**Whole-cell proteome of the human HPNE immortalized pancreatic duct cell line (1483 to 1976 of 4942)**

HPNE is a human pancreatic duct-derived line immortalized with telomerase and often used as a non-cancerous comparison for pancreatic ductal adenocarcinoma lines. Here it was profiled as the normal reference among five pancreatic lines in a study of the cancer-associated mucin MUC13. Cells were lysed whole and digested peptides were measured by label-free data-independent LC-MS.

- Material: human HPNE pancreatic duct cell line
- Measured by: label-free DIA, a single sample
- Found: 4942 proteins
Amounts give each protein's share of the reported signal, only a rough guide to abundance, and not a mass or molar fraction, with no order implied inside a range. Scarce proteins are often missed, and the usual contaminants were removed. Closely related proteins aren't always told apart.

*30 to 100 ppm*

- ABCD3
- ABLIM1
- ABR
- ACAD9
- ACADM
- ACBD3
- ACP1
- ADPRS
- ADRM1
- AGK
- AHCTF1
- AIMP2
- AIP
- AK3
- ALDH1A3
- AMPD2
- ANAPC7
- ANKFY1
- ANLN
- AP1S1
- AP2A2
- AP2S1
- AP3M1
- APRT
- ARFGAP2
- ARFIP1
- ARHGEF1
- ARHGEF2
- ARL3
- ARL8B
- ASL
- ATP1B1
- ATP2B1
- ATP5IF1
- ATP5ME
- ATP5MK
- ATP5PF
- ATP6AP2
- ATP6V0D1
- ATP6V1C1
- AXL
- BAG6
- BAZ1B
- BCAS2
- BCAT2
- BLMH
- BLVRA
- BMS1
- BOP1
- BPNT1
- BYSL
- C11orf68
- CALB2
- CAP2
- CARHSP1
- CASP3
- CBX1
- CBX5
- CCDC124
- CCDC6
- CD99
- CDA
- CDC42BPB
- CDK11B
- CDK5RAP3
- CEACAM6
- CES1
- CHERP
- CHMP1A
- CHMP5
- CHP1
- CIAO1
- CIAPIN1
- CLASP1
- CLDN11
- CLDN3
- CLNS1A
- CLPX
- COPG2
- COPS3
- COPZ1
- COX5B
- COX7A2
- CPSF1
- CPSF3
- CPSF7
- CRK
- CRKL
- CRYBG1
- CSRP2
- CTBP1
- CTBP2
- CTR9
- CTSC
- CUL4A
- CYB5A
- CYB5R1
- CYC1
- CYRIB
- CZIB
- DAP3
- DAZAP1
- DCAF13
- DCK
- DCPS
- DDX24
- DDX47
- DDX54
- DDX56
- DECR1
- DECR2
- DENR
- DFFA
- DHCR7
- DHX29
- DIABLO
- DIMT1
- DNAJB4
- DNAJC10
- DNAJC9
- DNPEP
- DOCK7
- DPM1
- DPM3
- DPP9
- DTX3L
- DYNLL1
- ECH1
- ECHDC1
- ECI1
- EEF1E1
- EFHD2
- EHD2
- EIF2B2
- EIF2B3
- EIF2B4
- EIF4EBP1
- ELAC2
- ELMO2
- ELP1
- EMG1
- EML4
- ENAH
- ENO2
- ENSA
- EPHA2
- EPS15L1
- ERAP1
- ERAP2
- ERC1
- ERGIC1
- ERLIN2
- EXOC1
- EXOSC2
- FAH
- FAM114A1
- FAM136A
- FAM98A
- FHL1
- FKBP2
- FLOT1
- FLOT2
- FXR2
- GALNT7
- GBP7
- GCLM
- GFUS
- GGCT
- GGH
- GIGYF2
- GIPC1
- GLB1
- GMPR2
- GNA11
- GNAS
- GNB2
- GNE
- GNL1
- GNL2
- GNL3
- GOLGA2
- GOLGA4
- GPX1
- GRN
- GRWD1
- GSDME
- GTF2F2
- H2AC21
- HAT1
- HBS1L
- HDAC1
- HDGFL2
- HERC4
- HEXA
- HEXIM1
- HIBADH
- HIBCH
- HK2
- HLA-B
- HMGCL
- HMOX1
- HMOX2
- HNRNPLL
- HPCAL1
- HSPBP1
- HYPK
- IDH3B
- IFIT3
- IFT25
- IK
- IKBIP
- ILVBL
- INF2
- IST1
- ITPA
- IVD
- KDELR1
- KIF2A
- KIFBP
- KPNA3
- KRR1
- LAMB1
- LAMTOR1
- LAMTOR3
- LAMTOR5
- LANCL1
- LBR
- LMCD1
- LNPEP
- LRBA
- LSM4
- LSM8
- LTN1
- LUC7L3
- LUZP1
- LYPLA1
- MAD2L1
- MAGED2
- MAN2A1
- MAP1LC3B2
- MAP2K1
- MAPK14
- MBNL1
- MBOAT7
- MCCC2
- MEAK7
- MFN1
- MGST3
- MOB1B
- MOGS
- MPHOSPH10
- MRE11
- MRPL12
- MRPL13
- MRPL47
- MTCH1
- MTHFD2
- MTX1
- MYH10
- MYO1E
- MYO6
- NAE1
- NAPG
- NCAPH
- NCBP2
- NCSTN
- NDUFA10
- NDUFA5
- NDUFA9
- NDUFS3
- NDUFS4
- NEK7
- NEMF
- NFKB1
- NFKB2
- NHERF2
- NHLRC2
- NHP2
- NIP7
- NMD3
- NMI
- NOC3L
- NOC4L
- NOL11
- NOP14
- NPLOC4
- NT5DC1
- NUCKS1
- NUDCD3
- NUP133
- NUP153
- NUP188
- NUP37
- NUP54
- NUP85
- OCIAD1
- OGT
- OSBPL3
- OXCT1
- P3H3
- P3H4
- PAIP1
- PAK1IP1
- PAWR
- PCK2
- PCYT1A
- PDCD10
- PDXDC1
- PEA15
- PELP1
- PFDN5
- PFN2
- PGAM5
- PGRMC2
- PHPT1
- PITHD1
- PLCG1
- PLXNB2
- PMM2
- PMPCA
- PNO1
- POGLUT3
- POLR1B
- POLR2A
- POLR2E
- PON2
- POP1
- PPIC
- PPIH
- PPIL1
- PPL
- PPP1CB
- PPP2R5D
- PPP3CA
- PPP4C
- PPP6C
- PPP6R3
- PPT1
- PRKAA1
- PRKAG1
- PRKAR1A
- PROCR
- PRPF31
- PRPF40A
- PRPSAP2
- PSIP1
- PSMA2
- PSMD9
- PSPC1
- PTCD3
- PTPA
- PTRH2
- PUM1
- PUM3
- PURB
- PWP1
- PWP2
- PXN
- PYCR1
- RAB13
- RAB21
- RAB3GAP1
- RAB6A
- RAE1
- RANBP3
- RAP1GDS1
- RBM10
- RBM17
- RBP1
- RFC2
- RFC3
- RFC5
- RHEB
- RHOT2
- RIGI
- RPA3
- RPAP3
- RPL36AL
- RPL7L1
- RPS27L
- RRAGC
- RRP1
- RRP1B
- RRP9
- RTRAF
- S100A14
- S100A16
- SAP18
- SCRIB
- SEC23B
- SEH1L
- SEL1L
- SEMA7A
- SEPTIN10
- SERPINB1
- SERPINB8
- SERPINB9
- SF3B4
- SGTA
- SH3KBP1
- SKIC3
- SKIC8
- SLC1A5
- SLK
- SLTM
- SMCHD1
- SNAP23
- SNRPB2
- SNRPF
- SNU13
- SNW1
- SNX12
- SPCS3
- SRP54
- SRPK1
- SRRM1
- SRSF11
- STAM
- STEAP3
- STOM
- STOML2
- STUB1
- STX12
- STXBP3
- SUMF2
- SUMO1
- SUPT6H
- SYAP1
- SYMPK
- SYNJ2BP
- SYPL1
- TBC1D13
- TBCB
- TBCD
- TBL2
- TBL3
- TCEA1
- TFG
- THOC2
- THOC3
- THUMPD1
- THYN1
- TIGAR
- TIMM13
- TIMM50
- TMED4
- TMEM263
- TMX2
- TOMM22
- TRA2A
- TRAPPC3
- TRIP10
- TRIP12
- TRMT112
- TTLL12
- TXNDC9
- UBE2D3
- UBL5
- UBLCP1
- UBXN1
- UCHL3
- UCK2
- UHRF1
- UQCR10
- UQCRB
- USP10
- USP15
- USP24
- UTP14A
- UTP15
- UTP4
- UTP6
- UTRN
- VAMP2
- VCPIP1
- VPS4B
- VRK1
- WASHC4
- WASHC5
- WDHD1
- WDR18
- WDR43
- WDR77
- WDR82
- YAP1
- YARS2
- YBX3
- YLPM1
- ZC3H14
- ZC3H15
- ZFR
- ZNF326
- ZPR1
- ZW10